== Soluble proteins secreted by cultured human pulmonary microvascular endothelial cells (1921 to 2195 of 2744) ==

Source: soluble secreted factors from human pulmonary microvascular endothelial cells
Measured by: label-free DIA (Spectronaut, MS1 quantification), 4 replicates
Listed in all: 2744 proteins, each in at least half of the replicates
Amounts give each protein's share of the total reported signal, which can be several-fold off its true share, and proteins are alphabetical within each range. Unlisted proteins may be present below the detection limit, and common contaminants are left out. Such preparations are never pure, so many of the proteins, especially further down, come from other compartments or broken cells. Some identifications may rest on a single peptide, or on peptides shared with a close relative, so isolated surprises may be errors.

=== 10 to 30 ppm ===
ABCE1 [known location: cytoplasm and mitochondrion]
ABI1 [known location: cytoplasm and nucleus]
ACP2 [known location: lysosome]
ACSS2 [known location: cytoplasm and cytosol]
ACTR1B [known location: cytoplasm and cytoskeleton]
ADGRG6 [known location: cell membrane]
AIP [known location: cytoplasm]
AKAP8L [known location: nucleus and pml body]
AKT3 [known location: nucleus and cytoplasm]
ALDH18A1 [known location: mitochondrion]
ALDH6A1 [known location: mitochondrion]
ANGPTL3 [known location: secreted and cell projection]
ANK2 [known location: cytoplasm and cytoskeleton]
ANKHD1 [known location: cytoplasm]
ANKRD28 [known location: nucleus and nucleoplasm]
ANXA4 [known location: zymogen granule membrane]
ANXA6 [known location: cytoplasm and melanosome]
AP3S1 [known location: Golgi and cytoplasmic vesicle membrane]
AQR [known location: nucleus and nucleoplasm]
ARF6 [known location: cytoplasm and cytosol]
ARHGAP17 [known location: membrane and cytoplasm]
ARHGEF2 [known location: cytoplasm and cytoskeleton]
ARIH1 [known location: cytoplasm and nucleus]
ARIH2 [known location: nucleus and cytoplasm]
ARSA [known location: endoplasmic reticulum and lysosome]
ATP6V0A1 [known location: cytoplasmic vesicle and clathrin-coated vesicle membrane]
BAG2
BCAT2 [known location: mitochondrion]
BTF3L4
CARHSP1 [known location: cytoplasm and p-body]
CAV1 [known location: Golgi and cell membrane]
CCAR1 [known location: cytoplasm and perinuclear region]
CCDC73
CCNK [known location: nucleus]
CD46 [known location: cytoplasmic vesicle and secretory vesicle]
CD47 [known location: cell membrane]
CD55 [known location: cell membrane and secreted]
CDH6 [known location: cell membrane]
CDK2 [known location: cytoplasm and cytoskeleton]
CDV3 [known location: cytoplasm]
CHERP [known location: cytoplasm and perinuclear region]
CHRAC1 [known location: nucleus]
CKMT1A/CKMT2 [known location: mitochondrion]
CLDN11 [known location: cell junction and tight junction]
CLIP1 [known location: cytoplasm and cytoskeleton]
CNOT1 [known location: cytoplasm and p-body]
CPSF6 [known location: nucleus and nucleoplasm]
CRLF3 [known location: cytoplasm]
CSDE1 [known location: cytoplasm and stress granule]
CSTF2 [known location: nucleus]
CT45A6/CT45A5/CT45A10/…
CTPS1 [known location: cytoplasm and cytosol]
CWF19L1
CZIB
DDOST [known location: endoplasmic reticulum]
DDX5 [known location: nucleus and nucleolus]
DHX30 [known location: cytoplasm and mitochondrion]
DHX36 [known location: nucleus and cytoplasm]
DMTN [known location: cytoplasm and cytosol]
DNAJB4 [known location: cytoplasm and cell membrane]
DNM1 [known location: cell membrane and membrane]
DNPH1 [known location: cytoplasm and nucleus]
ECPAS [known location: endoplasmic reticulum and endosome]
EFHD2 [known location: membrane raft]
EGFR [known location: cell membrane and endoplasmic reticulum]
EIF1B/EIF1
EIF4B
ELAC2 [known location: mitochondrion and nucleus]
ELOC [known location: nucleus]
EML1 [known location: cytoplasm and perinuclear region]
ENG [known location: cell membrane]
ENPP1 [known location: cell membrane and basolateral cell membrane]
EPN2 [known location: cytoplasm and cytoplasmic vesicle]
EPS15 [known location: cytoplasm and cell membrane]
ETFA [known location: mitochondrion]
EVA1A [known location: endoplasmic reticulum and lysosome]
EXOSC1 [known location: nucleus and nucleolus]
EXOSC9 [known location: cytoplasm and nucleus]
FAM234A [known location: membrane]
FERMT3 [known location: cell projection and podosome]
FGF5 [known location: secreted]
FMNL1 [known location: cytoplasm and cell membrane]
FNBP4
FURIN [known location: Golgi and cell membrane]
FXR1 [known location: cytoplasm and cytoplasmic ribonucleoprotein granule]
GAPVD1 [known location: membrane and endosome]
GATD3 [known location: mitochondrion]
GCA [known location: cytoplasm and cytoplasmic granule membrane]
GEMIN5 [known location: nucleus and nucleoplasm]
GINM1 [known location: membrane]
GLMN
GNB4
GPX4 [known location: mitochondrion and cytoplasm]
GTF2F1 [known location: nucleus]
GTF2F2 [known location: nucleus]
GXYLT1 [known location: membrane]
GYS1
HADH [known location: mitochondrion]
HADHB [known location: mitochondrion and endoplasmic reticulum]
HAPLN2 [known location: secreted and extracellular space]
HBS1L [known location: cytoplasm]
HDGFL3 [known location: nucleus]
HINT2 [known location: mitochondrion]
HNRNPA3 [known location: nucleus]
HNRNPH1 [known location: nucleus and nucleoplasm]
HOOK3 [known location: cytoplasm and cytoskeleton]
HP1BP3 [known location: nucleus and chromosome]
HSDL2 [known location: peroxisome and mitochondrion]
HSPA12A [known location: cytoplasm and nucleus]
IDI1 [known location: peroxisome]
IFITM3 [known location: cell membrane and late endosome membrane]
IFT25 [known location: cell projection and cilium]
IL6 [known location: secreted]
IPO4 [known location: cytoplasm and nucleus]
ITGA2 [known location: membrane]
ITGA4 [known location: membrane]
JAM3 [known location: cell membrane and cell junction]
LASP1 [known location: cytoplasm and cell cortex]
LEO1 [known location: nucleus]
LRP6 [known location: cell membrane and endoplasmic reticulum]
LRRC47
LRRC57 [known location: membrane]
LSAMP [known location: cell membrane]
LSM2 [known location: nucleus]
LXN [known location: cytoplasm]
LZIC
MACF1 [known location: cytoplasm and cytoskeleton]
MAMDC2 [known location: secreted and extracellular space]
MAPK14 [known location: cytoplasm and nucleus]
MATR3 [known location: nucleus]
MCCC2 [known location: mitochondrion]
MCM4 [known location: nucleus and chromosome]
MEAK7 [known location: membrane and cytoplasm]
MECP2 [known location: nucleus]
MED24 [known location: nucleus]
METAP2 [known location: cytoplasm]
MFAP2 [known location: secreted and extracellular space]
MICB [known location: cell membrane]
MICU1 [known location: mitochondrion]
MPST [known location: cytoplasm and mitochondrion]
MTA2 [known location: nucleus]
MTDH [known location: endoplasmic reticulum and nucleus]
MYO18A [known location: Golgi and cytoplasm]
NAA10 [known location: cytoplasm and nucleus]
NAA50 [known location: cytoplasm and nucleus]
NF2 [known location: cell projection and filopodium membrane]
NFYC [known location: nucleus]
NIT1 [known location: mitochondrion and cytoplasm]
NLE1 [known location: nucleus and nucleolus]
NOG [known location: secreted]
NQO2 [known location: cytoplasm]
NRF1 [known location: nucleus]
NSF [known location: cytoplasm]
NUP93 [known location: nucleus and nuclear pore complex]
OAT [known location: mitochondrion]
OPA1 [known location: mitochondrion]
OSBPL1A [known location: late endosome]
OXR1 [known location: mitochondrion]
OXSR1 [known location: cytoplasm]
PABPC4 [known location: cytoplasm]
PABPN1 [known location: nucleus and cytoplasm]
PARVB [known location: cell junction and focal adhesion]
PCDH1 [known location: cell junction and cell membrane]
PCOLCE [known location: secreted]
PCYOX1 [known location: lysosome]
PCYT1A [known location: cytoplasm and cytosol]
PDCD10 [known location: cytoplasm and Golgi]
PDE12 [known location: mitochondrion]
PDE2A [known location: cell membrane and mitochondrion]
PDLIM5 [known location: postsynaptic density and presynapse]
PDS5B [known location: nucleus]
PELP1 [known location: nucleus and nucleolus]
PGRMC1 [known location: microsome membrane and smooth endoplasmic reticulum membrane]
PHPT1 [known location: cytoplasm]
PLAA [known location: nucleus and cytoplasm]
PLCB4 [known location: cell membrane]
PLXDC2 [known location: membrane]
PLXNA1 [known location: cell membrane]
PM20D2
PNN [known location: nucleus and cell junction]
PNPT1 [known location: cytoplasm and mitochondrion]
POLA1 [known location: nucleus and cytoplasm]
POLD1 [known location: nucleus]
POLR2B [known location: nucleus]
POLR2C [known location: nucleus]
POMGNT1 [known location: Golgi]
PPCS
PPM1E [known location: nucleus and cytoplasm]
PPM1G [known location: cytoplasm and membrane]
PPP2R5E [known location: cytoplasm]
PSMD9
PTK2 [known location: cell junction and focal adhesion]
PTN [known location: secreted]
PTPN23 [known location: nucleus and cytoplasm]
PTS
QDPR
RAB35 [known location: cell membrane and membrane]
RAB5C [known location: cell membrane and early endosome membrane]
RAB8A [known location: cell membrane and Golgi]
RABGEF1 [known location: cytoplasm and early endosome]
RALA [known location: cell membrane and cleavage furrow]
RAP2B [known location: recycling endosome membrane]
RARRES2 [known location: secreted]
RBBP5 [known location: nucleus]
RBM12 [known location: nucleus]
RBM25 [known location: nucleus and cytoplasm]
REEP5 [known location: endoplasmic reticulum and sarcoplasmic reticulum membrane]
RFC2 [known location: nucleus]
RHOB [known location: late endosome membrane and cell membrane]
RPL10 [known location: cytoplasm]
RPL31 [known location: cytoplasm]
RPL36A [known location: cytoplasm]
RPL4 [known location: cytoplasm]
RPS27 [known location: cytoplasm and nucleus]
RTCA [known location: nucleus and nucleoplasm]
SAMHD1 [known location: nucleus and chromosome]
SAR1B [known location: endoplasmic reticulum and Golgi]
SCAI [known location: membrane and nucleus]
SCPEP1 [known location: secreted]
SEC23IP [known location: cytoplasmic vesicle and copii-coated vesicle membrane]
SECTM1 [known location: cell membrane and secreted]
SEMA4C [known location: postsynaptic density membrane and cytoplasmic vesicle]
SEMA7A [known location: cell membrane]
SEPTIN10 [known location: cytoplasm and cytoskeleton]
SEPTIN5 [known location: cytoplasm and cytoskeleton]
SERINC5 [known location: cell membrane and cytoplasm]
SERPINB8 [known location: cytoplasm]
SF3B4 [known location: nucleus]
SIL1 [known location: endoplasmic reticulum]
SIRT2 [known location: nucleus and cytoplasm]
SLC16A3 [known location: cell membrane and basolateral cell membrane]
SMAD4 [known location: cytoplasm and nucleus]
SMARCE1 [known location: nucleus]
SMC2 [known location: nucleus and cytoplasm]
SMPD1 [known location: lysosome and lipid droplet]
SNAPIN [known location: membrane and cytoplasm]
SPOCK1 [known location: secreted and extracellular space]
SRRT [known location: nucleus and nucleoplasm]
SRSF3 [known location: nucleus and cytoplasm]
STAT1 [known location: cytoplasm and nucleus]
STRN3 [known location: cytoplasm and membrane]
STXBP3 [known location: cytoplasm and cytosol]
SUGT1 [known location: cytoplasm and nucleus]
SYNGR1 [known location: cytoplasmic vesicle and secretory vesicle]
TBC1D13 [known location: membrane and cytoplasm]
TBL1X/TBL1Y/TBL1XR1 [known location: nucleus]
TCOF1 [known location: nucleus and nucleolus]
TFAM [known location: mitochondrion]
THOC1 [known location: nucleus and nucleoplasm]
TKFC
TOM1L2
TOMM70 [known location: mitochondrion]
TOR3A [known location: cytoplasm and endoplasmic reticulum]
TRMT6 [known location: nucleus]
TTLL12 [known location: cytoplasm and midbody]
TUBA1C [known location: cytoplasm and cytoskeleton]
TUBB6 [known location: cytoplasm and cytoskeleton]
UAP1 [known location: cytoplasm and cytosol]
UBR4 [known location: cytoplasm and cytoskeleton]
ULBP2 [known location: cell membrane and endoplasmic reticulum]
UNC119B/UNC119 [known location: cell projection and cilium]
UTP4 [known location: nucleus and nucleolus]
VAC14 [known location: endosome membrane and microsome membrane]
VAMP2 [known location: cytoplasmic vesicle and secretory vesicle]
VPS13C [known location: mitochondrion and lipid droplet]
VPS45 [known location: Golgi and endosome membrane]
VPS4B [known location: late endosome membrane]
WASHC5 [known location: cytoplasm and cytosol]
WDR13 [known location: nucleus]
WDR18 [known location: nucleus and nucleolus]
WWP2 [known location: nucleus]
ZBTB8OS
ZC3H15 [known location: cytoplasm and nucleus]
ZFR [known location: nucleus and cytoplasm]
ZYX [known location: cytoplasm and cytoskeleton]